## PC4 and SFRS1 interacting protein 1 (PSIP1) in Chlorocebus sabaeus

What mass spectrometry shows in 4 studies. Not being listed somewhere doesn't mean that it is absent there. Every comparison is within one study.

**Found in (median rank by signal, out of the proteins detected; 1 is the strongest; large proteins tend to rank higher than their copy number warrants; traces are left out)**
COS-7 cells  #350 of 7900 (1 study)
Vero E6 cells  #380 of 5100 (2 studies, 57 to 700)
Vero E6 cells (Chlorocebus sabaeus with Severe acute respiratory syndrome coronavirus 2)  #540 of 4400 (3 studies, 80 to 610)